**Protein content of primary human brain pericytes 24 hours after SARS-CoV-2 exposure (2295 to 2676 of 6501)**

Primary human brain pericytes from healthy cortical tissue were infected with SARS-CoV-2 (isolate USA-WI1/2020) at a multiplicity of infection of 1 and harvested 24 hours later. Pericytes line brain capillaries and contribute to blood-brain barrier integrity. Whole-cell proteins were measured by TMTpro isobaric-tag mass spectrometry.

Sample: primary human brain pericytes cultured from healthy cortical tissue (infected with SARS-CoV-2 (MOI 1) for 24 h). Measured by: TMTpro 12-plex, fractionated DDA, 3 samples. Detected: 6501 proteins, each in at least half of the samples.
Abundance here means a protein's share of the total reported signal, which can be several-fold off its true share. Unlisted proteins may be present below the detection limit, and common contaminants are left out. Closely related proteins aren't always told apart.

Rank,Gene,Protein,Share (ppm)
2295,GALNT7,N-acetylgalactosaminyltransferase 7,68
2296,RAP1B,Ras-related protein Rap-1b,68
2297,CCDC86,Coiled-coil domain-containing protein 86,68
2298,SAP30BP,SAP30-binding protein,68
2299,STK24,Serine/threonine-protein kinase 24,68
2300,DIS3,Exosome complex exonuclease RRP44,68
2301,PGP,Glycerol-3-phosphate phosphatase,67
2302,LRRFIP2,Leucine-rich repeat flightless-interacting protein 2,67
2303,FTO,Alpha-ketoglutarate-dependent dioxygenase FTO,67
2304,SRGAP2,SLIT-ROBO Rho GTPase-activating protein 2,67
2305,EML3,Echinoderm microtubule-associated protein-like 3,67
2306,PCCB,"Propionyl-CoA carboxylase beta chain, mitochondrial",67
2307,CAB39,Calcium-binding protein 39,67
2308,ARHGEF7,Rho guanine nucleotide exchange factor 7,67
2309,THOC3,THO complex subunit 3,67
2310,LOXL2,Lysyl oxidase homolog 2,67
2311,PNP,Purine nucleoside phosphorylase,67
2312,TMEM126A,Transmembrane protein 126A,67
2313,NAGK,N-acetyl-D-glucosamine kinase,67
2314,WASHC4,WASH complex subunit 4,67
2315,MIX23,Protein MIX23,67
2316,LZIC,Protein LZIC,67
2317,TBRG4,FAST kinase domain-containing protein 4,67
2318,STRN,Striatin,67
2319,GNAI3,Guanine nucleotide-binding protein G(i) subunit alpha-3,66
2320,CLPP,"ATP-dependent Clp protease proteolytic subunit, mitochondrial",66
2321,FNBP1L,Formin-binding protein 1-like,66
2322,MRPL24,Large ribosomal subunit protein uL24m,66
2323,MAPK3,Mitogen-activated protein kinase 3,66
2324,CCDC12,Coiled-coil domain-containing protein 12,66
2325,MSANTD3,Myb/SANT-like DNA-binding domain-containing protein 3,66
2326,NELFB,Negative elongation factor B,66
2327,MRPL2,Large ribosomal subunit protein uL2m,66
2328,RAB6A,Ras-related protein Rab-6A,66
2329,PFDN1,Prefoldin subunit 1,66
2330,CDK1,Cyclin-dependent kinase 1,66
2331,CAPZA2,F-actin-capping protein subunit alpha-2,66
2332,NOTCH2,Neurogenic locus notch homolog protein 2,66
2333,HSD17B11,Estradiol 17-beta-dehydrogenase 11,66
2334,HCLS1,Hematopoietic lineage cell-specific protein,66
2335,NELFCD,Negative elongation factor C/D,66
2336,PIGT,GPI-anchor transamidase component PIGT,66
2337,NIPSNAP1,Protein NipSnap homolog 1,66
2338,MTRES1,Mitochondrial transcription rescue factor 1,66
2339,THOC2,THO complex subunit 2,65
2340,NIT1,Deaminated glutathione amidase,65
2341,HERC4,Probable E3 ubiquitin-protein ligase HERC4,65
2342,MAPK14,Mitogen-activated protein kinase 14,65
2343,XPO7,Exportin-7,65
2344,CERS2,Ceramide synthase 2,65
2345,EIF2B4,Translation initiation factor eIF2B subunit delta,65
2346,HSPA14,Heat shock 70 kDa protein 14,65
2347,PEX11B,Peroxisomal membrane protein 11B,65
2348,ARSA,Arylsulfatase A,65
2349,IFI44L,Interferon-induced protein 44-like,65
2350,TNFAIP2,Tumor necrosis factor alpha-induced protein 2,65
2351,MOV10,Helicase MOV-10,65
2352,NUP88,Nuclear pore complex protein Nup88,65
2353,EMC10,ER membrane protein complex subunit 10,65
2354,ATAD3A,ATPase family AAA domain-containing protein 3A,65
2355,ANKFY1,Rabankyrin-5,65
2356,SLIT3,Slit homolog 3 protein,65
2357,TRAM1,Translocating chain-associated membrane protein 1,65
2358,OGT,UDP-N-acetylglucosamine--peptide N-acetylglucosaminyltransferase 110 kDa subunit,64
2359,PDE12,"2',5'-phosphodiesterase 12",64
2360,IFI35,Interferon-induced 35 kDa protein,64
2361,SNRPG,Small nuclear ribonucleoprotein G,64
2362,PRKCD,Protein kinase C delta type,64
2363,SEMA3C,Semaphorin-3C,64
2364,HAGH,"Hydroxyacylglutathione hydrolase, mitochondrial",64
2365,PDXDC1,Pyridoxal-dependent decarboxylase domain-containing protein 1,64
2366,B3GAT3,Galactosylgalactosylxylosylprotein 3-beta-glucuronosyltransferase 3,64
2367,TKFC,Triokinase/FMN cyclase,64
2368,LSM4,U6 snRNA-associated Sm-like protein LSm4,64
2369,MTIF3,"Translation initiation factor IF-3, mitochondrial",64
2370,ITGA4,Integrin alpha-4,64
2371,TMED4,Transmembrane emp24 domain-containing protein 4,64
2372,ABCF3,ATP-binding cassette sub-family F member 3,64
2373,DAB2,Disabled homolog 2,64
2374,KDM3B,Lysine-specific demethylase 3B,64
2375,EIF2B3,Translation initiation factor eIF2B subunit gamma,64
2376,STX18,Syntaxin-18,64
2377,MBOAT7,Membrane-bound acylglycerophosphatidylinositol O-acyltransferase MBOAT7,64
2378,RALBP1,RalA-binding protein 1,64
2379,APOOL,MICOS complex subunit MIC27,64
2380,COPZ1,Coatomer subunit zeta-1,64
2381,OXA1L,Mitochondrial inner membrane protein OXA1L,64
2382,SHC1,SHC-transforming protein 1,64
2383,COPS7A,COP9 signalosome complex subunit 7a,64
2384,COASY,Bifunctional coenzyme A synthase,64
2385,NTPCR,Cancer-related nucleoside-triphosphatase,63
2386,AKR1C1,Aldo-keto reductase family 1 member C1,63
2387,EXOC8,Exocyst complex component 8,63
2388,MCU,"Calcium uniporter protein, mitochondrial",63
2389,ERLEC1,Endoplasmic reticulum lectin 1,63
2390,NDUFB11,"NADH dehydrogenase [ubiquinone] 1 beta subcomplex subunit 11, mitochondrial",63
2391,RAB8A,Ras-related protein Rab-8A,63
2392,DNAJB6,DnaJ homolog subfamily B member 6,63
2393,SIN3A,Paired amphipathic helix protein Sin3a,63
2394,AKAP9,A-kinase anchor protein 9,63
2395,PPIL3,Peptidyl-prolyl cis-trans isomerase-like 3,63
2396,ELMO2,Engulfment and cell motility protein 2,63
2397,USP10,Ubiquitin carboxyl-terminal hydrolase 10,63
2398,TST,Thiosulfate sulfurtransferase,63
2399,GTF3C1,General transcription factor 3C polypeptide 1,63
2400,PPP6C,Serine/threonine-protein phosphatase 6 catalytic subunit,63
2401,NSRP1,Nuclear speckle splicing regulatory protein 1,63
2402,CMTR1,Cap-specific mRNA (nucleoside-2'-O-)-methyltransferase 1,63
2403,UBE2O,(E3-independent) E2 ubiquitin-conjugating enzyme,63
2404,MINPP1,Multiple inositol polyphosphate phosphatase 1,63
2405,STX8,Syntaxin-8,63
2406,ARHGAP29,Rho GTPase-activating protein 29,63
2407,DNPH1,5-hydroxymethyl-dUMP N-hydrolase,63
2408,CD46,Membrane cofactor protein,63
2409,DYNC1LI2,Cytoplasmic dynein 1 light intermediate chain 2,63
2410,RTF1,RNA polymerase-associated protein RTF1 homolog,62
2411,WDR36,WD repeat-containing protein 36,62
2412,RETSAT,"All-trans-retinol 13,14-reductase",62
2413,TMEM230,Transmembrane protein 230,62
2414,VPS18,Vacuolar protein sorting-associated protein 18 homolog,62
2415,PBK,Lymphokine-activated killer T-cell-originated protein kinase,62
2416,NDUFB5,"NADH dehydrogenase [ubiquinone] 1 beta subcomplex subunit 5, mitochondrial",62
2417,RPS27,Small ribosomal subunit protein eS27,62
2418,RBM28,RNA-binding protein 28,62
2419,HLA-H,"Putative HLA class I histocompatibility antigen, alpha chain H",62
2420,S100A8,Protein S100-A8,62
2421,CUL2,Cullin-2,62
2422,THY1,Thy-1 membrane glycoprotein,62
2423,NDUFA6,NADH dehydrogenase [ubiquinone] 1 alpha subcomplex subunit 6,62
2424,ICAM1,Intercellular adhesion molecule 1,62
2425,LLGL1,Lethal(2) giant larvae protein homolog 1,62
2426,FNDC3B,Fibronectin type III domain-containing protein 3B,62
2427,PIK3R1,Phosphatidylinositol 3-kinase regulatory subunit alpha,62
2428,TUBGCP2,Gamma-tubulin complex component 2,62
2429,YKT6,Synaptobrevin homolog YKT6,62
2430,ENSA,Alpha-endosulfine,61
2431,MRPL46,Large ribosomal subunit protein mL46,61
2432,RFC2,Replication factor C subunit 2,61
2433,GRWD1,Glutamate-rich WD repeat-containing protein 1,61
2434,TMTC3,Protein O-mannosyl-transferase TMTC3,61
2435,DPP9,Dipeptidyl peptidase 9,61
2436,AGPAT3,1-acyl-sn-glycerol-3-phosphate acyltransferase gamma,61
2437,ALDH16A1,Aldehyde dehydrogenase family 16 member A1,61
2438,DECR2,"Peroxisomal 2,4-dienoyl-CoA reductase [(3E)-enoyl-CoA-producing]",61
2439,EPB41L1,Band 4.1-like protein 1,61
2440,SEH1L,Nucleoporin SEH1,61
2441,CD55,Complement decay-accelerating factor,61
2442,PTP4A2,Protein tyrosine phosphatase type IVA 2,61
2443,XRCC1,DNA repair protein XRCC1,61
2444,CD14,Monocyte differentiation antigen CD14,61
2445,ABI1,Abl interactor 1,61
2446,ADGRE5,Adhesion G protein-coupled receptor E5,61
2447,LMF2,Lipase maturation factor 2,61
2448,CDK5,Cyclin-dependent kinase 5,61
2449,MYO1B,Unconventional myosin-Ib,61
2450,PPIC,Peptidyl-prolyl cis-trans isomerase C,61
2451,LEMD3,Inner nuclear membrane protein Man1,61
2452,CCDC51,Mitochondrial potassium channel,61
2453,UBXN6,UBX domain-containing protein 6,61
2454,FMR1,Fragile X messenger ribonucleoprotein 1,61
2455,PHYH,"Phytanoyl-CoA dioxygenase, peroxisomal",61
2456,LARP7,La-related protein 7,61
2457,SRFBP1,Serum response factor-binding protein 1,60
2458,NABP2,SOSS complex subunit B1,60
2459,CDC73,Parafibromin,60
2460,MAP2K2,Dual specificity mitogen-activated protein kinase kinase 2,60
2461,CASP7,Caspase-7,60
2462,NADK2,"NAD kinase 2, mitochondrial",60
2463,TRIR,Telomerase RNA component interacting RNase,60
2464,MPG,DNA-3-methyladenine glycosylase,60
2465,GFUS,GDP-L-fucose synthase,60
2466,RBCK1,RanBP-type and C3HC4-type zinc finger-containing protein 1,60
2467,GOSR1,Golgi SNAP receptor complex member 1,60
2468,NAGA,Alpha-N-acetylgalactosaminidase,60
2469,USP39,Ubiquitin carboxyl-terminal hydrolase 39,60
2470,GIT1,ARF GTPase-activating protein GIT1,60
2471,COX7A2,"Cytochrome c oxidase subunit 7A2, mitochondrial",60
2472,HELZ2,3'-5' exoribonuclease HELZ2,59
2473,RELCH,RAB11-binding protein RELCH,59
2474,ATRX,Transcriptional regulator ATRX,59
2475,ILKAP,Integrin-linked kinase-associated serine/threonine phosphatase 2C,59
2476,FHL3,Four and a half LIM domains protein 3,59
2477,DCTN3,Dynactin subunit 3,59
2478,SNX27,Sorting nexin-27,59
2479,SLC39A11,Zinc transporter ZIP11,59
2480,GNA13,Guanine nucleotide-binding protein subunit alpha-13,59
2481,NIPSNAP2,Protein NipSnap homolog 2,59
2482,MECR,"Enoyl-[acyl-carrier-protein] reductase, mitochondrial",59
2483,GOLPH3,Golgi phosphoprotein 3,59
2484,VWA8,von Willebrand factor A domain-containing protein 8,59
2485,FDXR,"NADPH:adrenodoxin oxidoreductase, mitochondrial",59
2486,STX2,Syntaxin-2,59
2487,UFSP2,Ufm1-specific protease 2,59
2488,SNRPD1,Small nuclear ribonucleoprotein Sm D1,59
2489,DHCR24,Delta(24)-sterol reductase,59
2490,EXOC3,Exocyst complex component 3,59
2491,CTBS,Di-N-acetylchitobiase,59
2492,ARPIN,Arpin,59
2493,GMDS,"GDP-mannose 4,6 dehydratase",59
2494,LARS2,"Leucine--tRNA ligase, mitochondrial",59
2495,GNB1,Guanine nucleotide-binding protein G(I)/G(S)/G(T) subunit beta-1,58
2496,IFI44,Interferon-induced protein 44,58
2497,RPS6KA3,Ribosomal protein S6 kinase alpha-3,58
2498,RALB,Ras-related protein Ral-B,58
2499,NOC3L,Nucleolar complex protein 3 homolog,58
2500,BCAS2,Pre-mRNA-splicing factor SPF27,58
2501,CCDC25,Coiled-coil domain-containing protein 25,58
2502,SPECC1L,Cytospin-A,58
2503,DDX54,ATP-dependent RNA helicase DDX54,58
2504,TSSC4,U5 small nuclear ribonucleoprotein TSSC4,58
2505,PKN2,Serine/threonine-protein kinase N2,58
2506,GPD1L,Glycerol-3-phosphate dehydrogenase 1-like protein,58
2507,ALG2,"Alpha-1,3/1,6-mannosyltransferase ALG2",58
2508,DHFR,Dihydrofolate reductase,58
2509,EIF6,Eukaryotic translation initiation factor 6,58
2510,TCEAL3,Transcription elongation factor A protein-like 3,58
2511,DBR1,Lariat debranching enzyme,58
2512,XPOT,Exportin-T,58
2513,LAMP2,Lysosome-associated membrane glycoprotein 2,58
2514,DNAJC5,DnaJ homolog subfamily C member 5,58
2515,SCAMP4,Secretory carrier-associated membrane protein 4,58
2516,PTTG1IP,Pituitary tumor-transforming gene 1 protein-interacting protein,58
2517,LSM14A,Protein LSM14 homolog A,58
2518,MTX2,Metaxin-2,58
2519,SMN1,Survival motor neuron protein,58
2520,RFTN1,Raftlin,58
2521,VPS28,Vacuolar protein sorting-associated protein 28 homolog,58
2522,IFT27,Intraflagellar transport protein 27 homolog,58
2523,TMEM14C,Transmembrane protein 14C,58
2524,EXOSC6,Exosome complex component MTR3,57
2525,SDF2L1,Stromal cell-derived factor 2-like protein 1,57
2526,CST3,Cystatin-C,57
2527,ADAM10,Disintegrin and metalloproteinase domain-containing protein 10,57
2528,PAPSS2,Bifunctional 3'-phosphoadenosine 5'-phosphosulfate synthase 2,57
2529,UBL4A,Ubiquitin-like protein 4A,57
2530,PCYT2,Ethanolamine-phosphate cytidylyltransferase,57
2531,CLUH,Clustered mitochondria protein homolog,57
2532,AKAP8L,A-kinase anchor protein 8-like,57
2533,HLA-F,"HLA class I histocompatibility antigen, alpha chain F",57
2534,TRMT6,tRNA (adenine(58)-N(1))-methyltransferase non-catalytic subunit TRM6,57
2535,HNRNPLL,Heterogeneous nuclear ribonucleoprotein L-like,57
2536,CA12,Carbonic anhydrase 12,57
2537,BABAM1,BRISC and BRCA1-A complex member 1,57
2538,ALDH4A1,"Delta-1-pyrroline-5-carboxylate dehydrogenase, mitochondrial",57
2539,SORBS3,Vinexin,57
2540,UBL5,Ubiquitin-like protein 5,57
2541,TMEM165,Putative divalent cation/proton antiporter TMEM165,57
2542,ISY1,Pre-mRNA-splicing factor ISY1 homolog,57
2543,DERA,Deoxyribose-phosphate aldolase,57
2544,POFUT2,GDP-fucose protein O-fucosyltransferase 2,57
2545,ASPSCR1,Tether containing UBX domain for GLUT4,57
2546,NIF3L1,NIF3-like protein 1,57
2547,NUSAP1,Nucleolar and spindle-associated protein 1,57
2548,BCCIP,BRCA2 and CDKN1A-interacting protein,57
2549,MON2,Protein MON2 homolog,57
2550,GALE,UDP-glucose 4-epimerase,57
2551,VPS4A,Vacuolar protein sorting-associated protein 4A,57
2552,NUP160,Nuclear pore complex protein Nup160,57
2553,CPNE1,Copine-1,56
2554,GFM2,"Ribosome-releasing factor 2, mitochondrial",56
2555,NAGLU,Alpha-N-acetylglucosaminidase,56
2556,TOMM22,Mitochondrial import receptor subunit TOM22 homolog,56
2557,TM9SF1,Transmembrane 9 superfamily member 1,56
2558,ATXN2,Ataxin-2,56
2559,SEC24B,Protein transport protein Sec24B,56
2560,BOD1L1,Biorientation of chromosomes in cell division protein 1-like 1,56
2561,POLDIP3,Polymerase delta-interacting protein 3,56
2562,MSRB2,"Methionine-R-sulfoxide reductase B2, mitochondrial",56
2563,MRPS33,Small ribosomal subunit protein mS33,56
2564,ATG7,Ubiquitin-like modifier-activating enzyme ATG7,56
2565,EXOSC10,Exosome complex component 10,56
2566,TOMM7,Mitochondrial import receptor subunit TOM7 homolog,56
2567,VPS33A,Vacuolar protein sorting-associated protein 33A,56
2568,LGMN,Legumain,56
2569,NRCAM,Neuronal cell adhesion molecule,56
2570,ATP6V1F,V-type proton ATPase subunit F,56
2571,MSH6,DNA mismatch repair protein Msh6,56
2572,TBC1D9B,TBC1 domain family member 9B,56
2573,DFFA,DNA fragmentation factor subunit alpha,56
2574,PHAX,Phosphorylated adapter RNA export protein,56
2575,ARMT1,Damage-control phosphatase ARMT1,56
2576,EIF2B2,Translation initiation factor eIF2B subunit beta,55
2577,MRPL50,Large ribosomal subunit protein mL50,55
2578,PLXND1,Plexin-D1,55
2579,PANK4,4'-phosphopantetheine phosphatase,55
2580,GATAD2B,Transcriptional repressor p66-beta,55
2581,CSTF2,Cleavage stimulation factor subunit 2,55
2582,PPAT,Amidophosphoribosyltransferase,55
2583,GLRX,Glutaredoxin-1,55
2584,RIC8A,Chaperone Ric-8A,55
2585,RRP9,U3 small nucleolar RNA-interacting protein 2,55
2586,MICALL1,MICAL-like protein 1,55
2587,RAD21,Double-strand-break repair protein rad21 homolog,55
2588,INTS3,Integrator complex subunit 3,55
2589,BNIP1,Vesicle transport protein SEC20,55
2590,ATAD3B,ATPase family AAA domain-containing protein 3B,55
2591,CSK,Tyrosine-protein kinase CSK,55
2592,TAF7,Transcription initiation factor TFIID subunit 7,55
2593,UBR5,E3 ubiquitin-protein ligase UBR5,55
2594,LSM12,Protein LSM12,55
2595,TBCE,Tubulin-specific chaperone E,55
2596,MTMR6,"Phosphatidylinositol-3,5-bisphosphate 3-phosphatase MTMR6",55
2597,GFPT2,Glutamine--fructose-6-phosphate aminotransferase [isomerizing] 2,54
2598,RP2,Protein XRP2,54
2599,TEX264,Testis-expressed protein 264,54
2600,GLYR1,Cytokine-like nuclear factor N-PAC,54
2601,HDAC1,Histone deacetylase 1,54
2602,ECHDC3,"Enoyl-CoA hydratase domain-containing protein 3, mitochondrial",54
2603,SULT1A4,Sulfotransferase 1A4,54
2604,TIMM9,Mitochondrial import inner membrane translocase subunit Tim9,54
2605,WASL,Actin nucleation-promoting factor WASL,54
2606,TXNRD2,"Thioredoxin reductase 2, mitochondrial",54
2607,BCKDHA,"2-oxoisovalerate dehydrogenase subunit alpha, mitochondrial",54
2608,TBC1D10A,TBC1 domain family member 10A,54
2609,KIAA0319L,Dyslexia-associated protein KIAA0319-like protein,54
2610,SSR3,Translocon-associated protein subunit gamma,54
2611,AHCTF1,Protein ELYS,54
2612,IPO4,Importin-4,54
2613,CASK,Peripheral plasma membrane protein CASK,54
2614,CHAMP1,Chromosome alignment-maintaining phosphoprotein 1,54
2615,DOCK7,Dedicator of cytokinesis protein 7,54
2616,PPP1R9B,Neurabin-2,54
2617,IAH1,Isoamyl acetate-hydrolyzing esterase 1 homolog,54
2618,APPL1,DCC-interacting protein 13-alpha,54
2619,FSTL1,Follistatin-related protein 1,54
2620,FAF1,FAS-associated factor 1,54
2621,MRPL12,Large ribosomal subunit protein bL12m,53
2622,PDP1,"[Pyruvate dehydrogenase [acetyl-transferring]]-phosphatase 1, mitochondrial",53
2623,FNTA,Protein farnesyltransferase/geranylgeranyltransferase type-1 subunit alpha,53
2624,RPF2,Ribosome production factor 2 homolog,53
2625,MRPS18A,Large ribosomal subunit protein mL66,53
2626,PPP6R3,Serine/threonine-protein phosphatase 6 regulatory subunit 3,53
2627,MCCC1,"Methylcrotonoyl-CoA carboxylase subunit alpha, mitochondrial",53
2628,MLPH,Melanophilin,53
2629,SREK1,Splicing regulatory glutamine/lysine-rich protein 1,53
2630,PITPNA,Phosphatidylinositol transfer protein alpha isoform,53
2631,CLMN,Calmin,53
2632,PRKRA,Interferon-inducible double-stranded RNA-dependent protein kinase activator A,53
2633,COL8A1,Collagen alpha-1(VIII) chain,53
2634,ARMCX3,Armadillo repeat-containing X-linked protein 3,53
2635,ELOA,Elongin-A,53
2636,NDUFS4,"NADH dehydrogenase [ubiquinone] iron-sulfur protein 4, mitochondrial",53
2637,ADPGK,ADP-dependent glucokinase,53
2638,CD9,CD9 antigen,53
2639,CROCC,Rootletin,53
2640,RNF20,E3 ubiquitin-protein ligase BRE1A,53
2641,SRPK1,SRSF protein kinase 1,53
2642,MYO9B,Unconventional myosin-IXb,52
2643,SERF2,Small EDRK-rich factor 2,52
2644,PPP4R2,Serine/threonine-protein phosphatase 4 regulatory subunit 2,52
2645,TRADD,Tumor necrosis factor receptor type 1-associated DEATH domain protein,52
2646,ARHGDIB,Rho GDP-dissociation inhibitor 2,52
2647,POLR1C,DNA-directed RNA polymerases I and III subunit RPAC1,52
2648,CROT,Peroxisomal carnitine O-octanoyltransferase,52
2649,LSM3,U6 snRNA-associated Sm-like protein LSm3,52
2650,MGMT,Methylated-DNA--protein-cysteine methyltransferase,52
2651,LIMCH1,LIM and calponin homology domains-containing protein 1,52
2652,NELFE,Negative elongation factor E,52
2653,LSM8,U6 snRNA-associated Sm-like protein LSm8,52
2654,RAC2,Ras-related C3 botulinum toxin substrate 2,52
2655,ASL,Argininosuccinate lyase,52
2656,THOC7,THO complex subunit 7,52
2657,ACTR1A,Alpha-centractin,52
2658,WDR18,WD repeat-containing protein 18,52
2659,DCPS,m7GpppX diphosphatase,52
2660,RNF114,E3 ubiquitin-protein ligase RNF114,52
2661,AGL,Glycogen debranching enzyme,52
2662,UBE3A,Ubiquitin-protein ligase E3A,52
2663,DIAPH2,Protein diaphanous homolog 2,52
2664,AAK1,AP2-associated protein kinase 1,52
2665,TATDN1,Deoxyribonuclease TATDN1,52
2666,NUDCD2,NudC domain-containing protein 2,51
2667,CNPY4,Protein canopy homolog 4,51
2668,KDSR,3-ketodihydrosphingosine reductase,51
2669,LRRC40,Leucine-rich repeat-containing protein 40,51
2670,USE1,Vesicle transport protein USE1,51
2671,GOLGA1,Golgin subfamily A member 1,51
2672,NFYC,Nuclear transcription factor Y subunit gamma,51
2673,ARID1A,AT-rich interactive domain-containing protein 1A,51
2674,EXOSC7,Exosome complex component RRP42,51
2675,DCTN6,Dynactin subunit 6,51
2676,XPNPEP3,Xaa-Pro aminopeptidase 3,51